MYOF (Uncharacterized protein), Gallus gallus

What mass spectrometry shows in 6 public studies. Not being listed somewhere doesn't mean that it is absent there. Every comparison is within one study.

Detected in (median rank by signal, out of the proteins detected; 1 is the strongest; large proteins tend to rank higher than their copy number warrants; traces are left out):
- embryonic fibroblasts	rank 190 of 2300 (1 study)
- bursa of Fabricius (Gallus gallus with Reticuloendotheliosis virus)	rank 310 of 5600 (1 study)
- chondrogenic micromass culture	rank 780 of 5900 (1 study)
- liver	rank 1200 of 5300 (1 study)

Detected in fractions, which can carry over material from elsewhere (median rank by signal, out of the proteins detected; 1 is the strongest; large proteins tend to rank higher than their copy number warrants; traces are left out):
- pectoralis major muscle, sarcoplasmic reticulum	rank 480 of 1700 (1 study)

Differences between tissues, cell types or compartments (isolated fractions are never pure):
- migrasomes (collagen) vs cell body, in Gallus gallus embryo cells: 3-fold higher (n=3)